**Zebrafish embryo metabolites (negative-ion mode) after 5 nM rotenone**

Zebrafish embryos at 48 h post-fertilization were exposed for 6 h to 5 nM rotenone or to vehicle (DMSO) in their medium, then pooled and extracted in 80% methanol. Rotenone blocks mitochondrial respiratory Complex I, so NADH cannot be reoxidised by respiration. At this dose the embryos show visible changes in the yolk.

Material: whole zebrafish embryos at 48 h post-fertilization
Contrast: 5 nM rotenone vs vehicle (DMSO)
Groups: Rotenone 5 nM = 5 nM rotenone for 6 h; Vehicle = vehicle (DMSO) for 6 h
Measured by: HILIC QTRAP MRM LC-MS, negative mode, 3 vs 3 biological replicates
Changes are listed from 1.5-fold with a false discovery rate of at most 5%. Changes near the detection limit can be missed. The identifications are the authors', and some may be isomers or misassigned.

Of 116 compounds tested, 4 were higher and 5 lower in “Rotenone 5 nM” than in “Vehicle”.

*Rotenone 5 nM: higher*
Lactic acid: 14x, q=8e-05; Uridine: 5.8x, q=0.005; Glycerol 3-phosphate: 2.5x, q=0.005; 3-Hydroxyisobutyric acid: 2.3x, q=0.01.

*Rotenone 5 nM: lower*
Malonic acid: 17x, q=0.007; Phosphoserine: 6.9x, q=0.01; O-Phosphoserine: 2.9x, q=0.007; Aspartic acid: 2.6x, q=0.005; 2-Oxoglutaric acid: 2.2x, q=0.02.

Lactate and glycerol 3-phosphate rise, both products of NADH-consuming reductions, while aspartate and 2-oxoglutarate fall, a pattern typical of Complex I inhibition, where cells lose the oxidised NAD+ needed for aspartate synthesis and TCA-cycle flux. Malonic acid and phosphoserine drop strongly. The embryos were visibly affected at this dose, so some changes may reflect general toxicity.